# Saccharomyces cerevisiae YDR391C – Uncharacterized protein YDR391C

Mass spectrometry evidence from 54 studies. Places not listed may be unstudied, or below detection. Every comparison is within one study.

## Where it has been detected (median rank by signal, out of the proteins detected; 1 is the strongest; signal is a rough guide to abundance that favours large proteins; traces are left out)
  cultured cells; rank 1800 of 3500 (45 studies, middle half 1400 to 2100)
  meiotic cells; rank 1700 of 2600 (1 study)

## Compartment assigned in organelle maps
  cytosol; yeast cells

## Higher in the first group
  tunicamycin (4 h) vs untreated [wild-type Saccharomyces cerevisiae cells grown in SCD medium]: 10x (n=4)
  rpn4 deletion vs wild type, both untreated [wild-type Saccharomyces cerevisiae cells grown in SCD medium]: 3.2x (n=4)
  tunicamycin (4 h) vs untreated, in rpn4 deletion cells [wild-type Saccharomyces cerevisiae cells grown in SCD medium]: 3.6x (n=4)
  two-compartment scale-down system with glucose gradients vs single well-mixed chemostat [glucose-limited chemostat cultures of Saccharomyces cerevisiae CEN.PK113-7D]: 2.3x (n=18)
  heat stress 37 °C for 30 min vs 25 °C, both with bortezomib [Saccharomyces cerevisiae cells in culture, treated with bortezomib]: 1.8x (n=3)
  42 °C for 30 min vs 25 °C, control strain [Saccharomyces cerevisiae anchor-away strain cells]: 3.7x (n=3)
  41°C for 4 h vs 25°C, in wild-type [Saccharomyces cerevisiae BY4741 cells grown in YPD]: 4.2x (n=3)
  desiccated and rehydrated soluble fraction vs total lysate [clarified lysate of Saccharomyces cerevisiae BY4742 cells from log-phase culture]: 2.3x (n=3)
  8 mM DTT (2 h) vs untreated [whole-cell homogenate of Saccharomyces cerevisiae (strain SSY122) cells grown in SCD medium]: 5.9x (n=3)
  2 ug/ml tunicamycin (3 h) vs untreated [whole-cell homogenate of Saccharomyces cerevisiae (strain SSY122) cells grown in SCD medium]: 7x (n=3)
  PSD1 overexpression import stress vs no stress [whole-cell lysates of W303 yeast expressing V5-Pdr3]: 1.5x (n=3)

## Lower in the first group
  Hsf1 depletion with Msn2/Msn4 deletion vs wild type, at 37 °C for 60 min [Saccharomyces cerevisiae cells]: 3.7x (n=2)
  Hsf1 depletion with Msn2/Msn4 deletion vs control strain, at 42 °C for 30 min [Saccharomyces cerevisiae anchor-away strain cells]: 4.4x (n=3)

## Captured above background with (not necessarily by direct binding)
  ALFA-tagged Lcb1 lacking transmembrane helix 1 pull-down vs untagged control pull-down [anti-ALFA pull-downs from Saccharomyces cerevisiae cells]: 2.8x (n=3)

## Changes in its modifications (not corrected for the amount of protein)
  S2 phosphorylation (Q04170): rapamycin for 1 h vs untreated, in npr1 deletion cells [Saccharomyces cerevisiae cells grown in synthetic dextrose complete medium]: 1.7x lower (n=3)
  S2 phosphorylation (Q04170): nitrogen starvation vs exponential growth, wild type [Saccharomyces cerevisiae wild-type cells grown in synthetic dextrose complete medium]: 1.9x lower (n=6)